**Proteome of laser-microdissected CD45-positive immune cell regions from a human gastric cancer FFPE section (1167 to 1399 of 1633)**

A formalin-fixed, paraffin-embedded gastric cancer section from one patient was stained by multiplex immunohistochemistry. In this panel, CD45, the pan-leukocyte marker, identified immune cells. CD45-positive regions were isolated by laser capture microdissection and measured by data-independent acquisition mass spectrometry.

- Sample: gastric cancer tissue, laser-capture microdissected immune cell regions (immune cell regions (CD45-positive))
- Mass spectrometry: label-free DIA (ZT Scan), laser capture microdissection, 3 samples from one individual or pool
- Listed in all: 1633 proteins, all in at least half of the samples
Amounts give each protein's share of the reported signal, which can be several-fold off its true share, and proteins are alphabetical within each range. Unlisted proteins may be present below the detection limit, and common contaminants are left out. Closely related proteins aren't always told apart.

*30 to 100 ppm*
- Alpha-2-macroglobulin-like protein 1 (A2ML1) [A8K2U0]
- ATP-binding cassette sub-family F member 1 (ABCF1) [Q8NE71]
- 3-ketoacyl-CoA thiolase, peroxisomal (ACAA1) [P09110]
- Arf-GAP with coiled-coil, ANK repeat and PH domain-containing protein 1 (ACAP1) [Q15027]
- Actin-like protein 6A (ACTL6A) [O96019]
- ADP-dependent glucokinase (ADPGK) [Q9BRR6]
- Aldo-keto reductase family 1 member B10 (AKR1B10) [O60218]
- Delta-aminolevulinic acid dehydratase (ALAD) [P13716]
- Aldehyde dehydrogenase family 16 member A1 (ALDH16A1) [Q8IZ83]
- Aldehyde dehydrogenase X, mitochondrial (ALDH1B1) [P30837]
- Hydroperoxide isomerase ALOXE3 (ALOXE3) [Q9BYJ1]
- Annexin A3 (ANXA3) [P12429]
- Rho GTPase-activating protein 45 (ARHGAP45) [Q92619]
- Acid ceramidase (ASAH1) [Q13510]
- Aspartyl/asparaginyl beta-hydroxylase (ASPH) [Q12797]
- Atlastin-3 (ATL3) [Q6DD88]
- V-type proton ATPase 116 kDa subunit a 1 (ATP6V0A1) [Q93050]
- Beta-2-microglobulin (B2M) [P61769]
- Brain acid soluble protein 1 (BASP1) [P80723]
- Flavin reductase (NADPH) (BLVRB) [P30043]
- Tyrosine-protein kinase BTK (BTK) [Q06187]
- Multifunctional protein CAD (CAD) [P27708]
- Calpastatin (CAST) [P20810]
- Caveolae-associated protein 1 (CAVIN1) [Q6NZI2]
- Monocyte differentiation antigen CD14 (CD14) [P08571]
- Complement decay-accelerating factor (CD55) [P08174]
- Parafibromin (CDC73) [Q6P1J9]
- Cofilin-2 (CFL2) [Q9Y281]
- Carbohydrate sulfotransferase 14 (CHST14) [Q8NCH0]
- Chloride intracellular channel protein 4 (CLIC4) [Q9Y696]
- Clathrin light chain B (CLTB) [P09497]
- N-acylneuraminate cytidylyltransferase (CMAS) [Q8NFW8]
- UMP-CMP kinase (CMPK1) [P30085]
- Calponin-1 (CNN1) [P51911]
- Calponin-3 (CNN3) [Q15417]
- CCR4-NOT transcription complex subunit 1 (CNOT1) [A5YKK6]
- COP9 signalosome complex subunit 4 (COPS4) [Q9BT78]
- Cytochrome c oxidase subunit 6B1 (COX6B1) [P14854]
- Mast cell carboxypeptidase A (CPA3) [P15088]
- Carboxypeptidase A4 (CPA4) [Q9UI42]
- Crk-like protein (CRKL) [P46109]
- Dihydropyrimidinase-related protein 1 (CRMP1) [Q14194]
- Cysteine and glycine-rich protein 1 (CSRP1) [P21291]
- Cleavage stimulation factor subunit 2 (CSTF2) [P33240]
- Catenin beta-1 (CTNNB1) [P35222]
- Catenin delta-1 (CTNND1) [O60716]
- Cathepsin B (CTSB) [P07858]
- Src substrate cortactin (CTTN) [Q14247]
- Drebrin-like protein (DBNL) [Q9UJU6]
- DDRGK domain-containing protein 1 (DDRGK1) [Q96HY6]
- Probable ATP-dependent RNA helicase DDX6 (DDX6) [P26196]
- Differentially expressed in FDCP 6 homolog (DEF6) [Q9H4E7]
- Diacylglycerol kinase alpha (DGKA) [P23743]
- DnaJ homolog subfamily C member 11 (DNAJC11) [Q9NVH1]
- Dedicator of cytokinesis protein 2 (DOCK2) [Q92608]
- Dermatopontin (DPT) [Q07507]
- Developmentally-regulated GTP-binding protein 1 (DRG1) [Q9Y295]
- Dynein light chain roadblock-type 2 (DYNLRB2/DYNLRB1) [Q8TF09]
- EGF-containing fibulin-like extracellular matrix protein 2 (EFEMP2) [O95967]
- EH domain-containing protein 4 (EHD4) [Q9H223]
- Eukaryotic translation initiation factor 2 subunit 2 (EIF2S2) [P20042]
- Eukaryotic translation initiation factor 3 subunit H (EIF3H) [O15372]
- Eukaryotic translation initiation factor 4 gamma 2 (EIF4G2) [P78344]
- Band 4.1-like protein 2 (EPB41L2) [O43491]
- S-formylglutathione hydrolase (ESD) [P10768]
- Extended synaptotagmin-2 (ESYT2) [A0FGR8]
- Ena/VASP-like protein (EVL) [Q9UI08]
- RNA-binding protein EWS (EWSR1) [Q01844]
- Junctional adhesion molecule A (F11R) [Q9Y624]
- Phenylalanine--tRNA ligase alpha subunit (FARSA) [Q9Y285]
- Fibulin-2 (FBLN2) [P98095]
- Fermitin family homolog 2 (FERMT2) [Q96AC1]
- FAD synthase (FLAD1) [Q8NFF5]
- Fibromodulin (FMOD) [Q06828]
- Ras GTPase-activating protein-binding protein 1 (G3BP1) [Q13283]
- H/ACA ribonucleoprotein complex subunit 1 (GAR1) [Q9NY12]
- Glycine--tRNA ligase (GARS1) [P41250]
- Vitamin D-binding protein (GC) [P02774]
- Glutamine--fructose-6-phosphate aminotransferase [isomerizing] 1 (GFPT1) [Q06210]
- Gamma-glutamylcyclotransferase (GGCT) [O75223]
- Gamma-glutamyl hydrolase (GGH) [Q92820]
- Golgi apparatus protein 1 (GLG1) [Q92896]
- Golgi-associated plant pathogenesis-related protein 1 (GLIPR2) [Q9H4G4]
- Mannose-1-phosphate guanylyltransferase catalytic subunit beta (GMPPB) [Q9Y5P6]
- Guanine nucleotide-binding protein G(i) subunit alpha-3 (GNAI3) [P08754]
- Guanine nucleotide-binding protein G(s) subunit alpha isoforms short (GNAS) [P63092]
- Glypican-6 (GPC6) [Q9Y625]
- Glutathione S-transferase Mu 3 (GSTM3) [P21266]
- Glycogenin-1 (GYG1) [P46976]
- Histidine ammonia-lyase (HAL) [P42357]
- Hepatoma-derived growth factor (HDGF) [P51858]
- Heme-binding protein 1 (HEBP1) [Q9NRV9]
- Beta-hexosaminidase subunit alpha (HEXA) [P06865]
- Adenosine 5'-monophosphoramidase HINT2 (HINT2) [Q9BX68]
- Heat shock 70 kDa protein 4 (HSPA4) [P34932]
- Heat shock protein 105 kDa (HSPH1) [Q92598]
- Protein HTATIP2 (HTATIP2) [Q9BUP3]
- Isoleucine--tRNA ligase, mitochondrial (IARS2) [Q9NSE4]
- Intercellular adhesion molecule 1 (ICAM1) [P05362]
- Gamma-interferon-inducible protein 16 (IFI16) [Q16666]
- Immunoglobulin heavy variable 3-30 (IGHV3-30/IGHV3-30-5) [P01768]
- Immunoglobulin lambda variable 3-19 (IGLV3-19) [P01714]
- Scaffold protein ILK (ILK) [Q13418]
- Importin-5 (IPO5) [O00410]
- Ubiquitin-like protein ISG15 (ISG15) [P05161]
- Integrin alpha-1 (ITGA1) [P56199]
- Integrin alpha-6 (ITGA6) [P23229]
- Integrin alpha-M (ITGAM) [P11215]
- Integrin alpha-V (ITGAV) [P06756]
- Ragulator complex protein LAMTOR1 (LAMTOR1) [Q6IAA8]
- Leucine--tRNA ligase, cytoplasmic (LARS1) [Q9P2J5]
- LEM domain-containing protein 2 (LEMD2) [Q8NC56]
- LIM and senescent cell antigen-like-containing domain protein 1 (LIMS1) [P48059]
- Lipoma-preferred partner (LPP) [Q93052]
- Latent-transforming growth factor beta-binding protein 4 (LTBP4) [Q8N2S1]
- Latexin (LXN) [Q9BS40]
- Ly6/PLAUR domain-containing protein 3 (LYPD3) [O95274]
- Microtubule-associated protein 4 (MAP4) [P27816]
- Matrix metalloproteinase-9 (MMP9) [P14780]
- Mannosyl-oligosaccharide glucosidase (MOGS) [Q13724]
- Small ribosomal subunit protein mS22 (MRPS22) [P82650]
- Interferon-induced GTP-binding protein Mx1 (MX1) [P20591]
- Interferon-induced GTP-binding protein Mx2 (MX2) [P20592]
- Myosin-14 (MYH14) [Q7Z406]
- Marginal zone B- and B1-cell-specific protein (MZB1) [Q8WU39]
- Nascent polypeptide-associated complex subunit alpha, muscle-specific form (NACA) [E9PAV3]
- F-box only protein 50 (NCCRP1) [Q6ZVX7]
- Neutral cholesterol ester hydrolase 1 (NCEH1) [Q6PIU2]
- Nck-associated protein 1-like (NCKAP1L) [P55160]
- NADH dehydrogenase [ubiquinone] 1 alpha subcomplex subunit 10, mitochondrial (NDUFA10) [O95299]
- NADH dehydrogenase [ubiquinone] 1 alpha subcomplex subunit 2 (NDUFA2) [O43678]
- Cytochrome c oxidase subunit NDUFA4 (NDUFA4) [O00483]
- Nestin (NES) [P48681]
- NAD(P) transhydrogenase, mitochondrial (NNT) [Q13423]
- NAD(P)H dehydrogenase [quinone] 1 (NQO1) [P15559]
- RNA cytosine C(5)-methyltransferase NSUN2 (NSUN2) [Q08J23]
- 5'(3')-deoxyribonucleotidase, cytosolic type (NT5C) [Q8TCD5]
- Nucleobindin-1 (NUCB1) [Q02818]
- Nuclear pore complex protein Nup107 (NUP107) [P57740]
- Nuclear pore complex protein Nup155 (NUP155) [O75694]
- Alpha-1-acid glycoprotein 1 (ORM1) [P02763]
- Esterase OVCA2 (OVCA2) [Q8WZ82]
- Polyadenylate-binding protein 4 (PABPC4) [Q13310]
- Phosphofurin acidic cluster sorting protein 1 (PACS1) [Q6VY07]
- Serine/threonine-protein kinase PAK 1 (PAK1) [Q13153]
- Alpha-parvin (PARVA) [Q9NVD7]
- Proliferating cell nuclear antigen (PCNA) [P12004]
- [Pyruvate dehydrogenase [acetyl-transferring]]-phosphatase 1, mitochondrial (PDP1) [Q9P0J1]
- Phospholipase B-like 1 (PLBD1) [Q6P4A8]
- 1-phosphatidylinositol 4,5-bisphosphate phosphodiesterase gamma-2 (PLCG2) [P16885]
- Perilipin-3 (PLIN3) [O60664]
- Phosphomevalonate kinase (PMVK) [Q15126]
- Protein POF1B (POF1B) [Q8WVV4]
- Polymerase delta-interacting protein 3 (POLDIP3) [Q9BY77]
- Protein phosphatase 1 regulatory subunit 12A (PPP1R12A) [O14974]
- Proteoglycan 3 (PRG3) [Q9Y2Y8]
- cAMP-dependent protein kinase type II-alpha regulatory subunit (PRKAR2A) [P13861]
- Protein kinase C beta type (PRKCB) [P05771]
- Protein PRRC1 (PRRC1) [Q96M27]
- Myeloblastin (PRTN3) [P24158]
- PC4 and SFRS1-interacting protein (PSIP1) [O75475]
- Proteasome subunit beta type-7 (PSMB7) [Q99436]
- 26S proteasome regulatory subunit 10B (PSMC6) [P62333]
- 26S proteasome non-ATPase regulatory subunit 4 (PSMD4) [P55036]
- 26S proteasome non-ATPase regulatory subunit 7 (PSMD7) [P51665]
- Proteasome inhibitor PI31 subunit (PSMF1) [Q92530]
- Phosphatidylserine synthase 1 (PTDSS1) [P48651]
- Prostacyclin synthase (PTGIS) [Q16647]
- Apoptosis-associated speck-like protein containing a CARD (PYCARD) [Q9ULZ3]
- Pyrroline-5-carboxylate reductase 2 (PYCR2) [Q96C36]
- Sulfhydryl oxidase 1 (QSOX1) [O00391]
- Ras-related protein Rab-5B (RAB5B) [P61020]
- Retinol-binding protein 1 (RBP1) [P09455]
- Eosinophil cationic protein (RNASE3) [P12724]
- RNA-binding protein RO60 (RO60) [P10155]
- Replication protein A 70 kDa DNA-binding subunit (RPA1) [P27694]
- Replication protein A 32 kDa subunit (RPA2) [P15927]
- Large ribosomal subunit protein uL22 (RPL17) [P18621]
- Ras-related GTP-binding protein A (RRAGA) [Q7L523]
- Ras suppressor protein 1 (RSU1) [Q15404]
- RNA 3'-terminal phosphate cyclase (RTCA) [O00442]
- RNA transcription, translation and transport factor protein (RTRAF) [Q9Y224]
- Protein S100-A16 (S100A16) [Q96FQ6]
- Small COPII coat GTPase SAR1B (SAR1B) [Q9Y6B6]
- Lysosome membrane protein 2 (SCARB2) [Q14108]
- Protein transport protein Sec23B (SEC23B) [Q15437]
- Glia-derived nexin (SERPINE2) [P07093]
- Splicing factor 3A subunit 1 (SF3A1) [Q15459]
- SH3 domain-containing kinase-binding protein 1 (SH3KBP1) [Q96B97]
- Signal-induced proliferation-associated protein 1 (SIPA1) [Q96FS4]
- Electrogenic aspartate/glutamate antiporter SLC25A13, mitochondrial (SLC25A13) [Q9UJS0]
- ADP/ATP translocase 3 (SLC25A6) [P12236]
- Solute carrier family 2, facilitated glucose transporter member 1 (SLC2A1) [P11166]
- SRA stem-loop-interacting RNA-binding protein, mitochondrial (SLIRP) [Q9GZT3]
- SWI/SNF-related matrix-associated actin-dependent regulator of chromatin subfamily E member 1 (SMARCE1) [Q969G3]
- U2 small nuclear ribonucleoprotein A' (SNRPA1) [P09661]
- Signal recognition particle 9 kDa protein (SRP9) [P49458]
- Serine/arginine repetitive matrix protein 2 (SRRM2) [Q9UQ35]
- Serine/arginine-rich splicing factor 9 (SRSF9) [Q13242]
- Lupus La protein (SSB) [P05455]
- Cohesin subunit SA-2 (STAG2) [Q8N3U4]
- Serine/threonine-protein kinase 4 (STK4) [Q13043]
- Syntaxin-7 (STX7) [O15400]
- SUN domain-containing protein 2 (SUN2) [Q9UH99]
- Tyrosine-protein kinase SYK (SYK) [P43405]
- V-type proton ATPase 116 kDa subunit a 3 (TCIRG1) [Q13488]
- Transcription factor A, mitochondrial (TFAM) [Q00059]
- THUMP domain-containing protein 1 (THUMPD1) [Q9NXG2]
- Triokinase/FMN cyclase (TKFC) [Q3LXA3]
- Calcium load-activated calcium channel (TMCO1) [Q9UM00]
- Transmembrane emp24 domain-containing protein 10 (TMED10) [P49755]
- Transmembrane emp24 domain-containing protein 2 (TMED2) [Q15363]
- Transportin-1 (TNPO1) [Q92973]
- DNA topoisomerase 2-beta (TOP2B) [Q02880]
- Tumor protein D54 (TPD52L2) [O43399]
- Tryptase beta-2 (TPSB2/TPSAB1) [P20231]
- Heat shock protein 75 kDa, mitochondrial (TRAP1) [Q12931]
- Tubulin beta-3 chain (TUBB3) [Q13509]
- Thioredoxin reductase 1, cytoplasmic (TXNRD1) [Q16881]
- Ubiquitin-associated protein 2-like (UBAP2L) [Q14157]
- E3 ubiquitin-protein ligase UBR4 (UBR4) [Q5T4S7]
- UDP-glucose 6-dehydrogenase (UGDH) [O60701]
- UDP-glucose:glycoprotein glucosyltransferase 1 (UGGT1) [Q9NYU2]
- Regulator of nonsense transcripts 1 (UPF1) [Q92900]
- General vesicular transport factor p115 (USO1) [O60763]
- Non-selective voltage-gated ion channel VDAC3 (VDAC3) [Q9Y277]
- Intermembrane lipid transfer protein VPS13C (VPS13C) [Q709C8]
- Vacuolar protein sorting-associated protein 26A (VPS26A) [O75436]
- von Willebrand factor A domain-containing protein 1 (VWA1) [Q6PCB0]
- Exportin-1 (XPO1) [O14980]
- Tyrosine--tRNA ligase, cytoplasmic (YARS1) [P54577]
- Zinc finger CCCH-type antiviral protein 1 (ZC3HAV1) [Q7Z2W4]
- BUB3-interacting and GLEBS motif-containing protein ZNF207 (ZNF207) [O43670]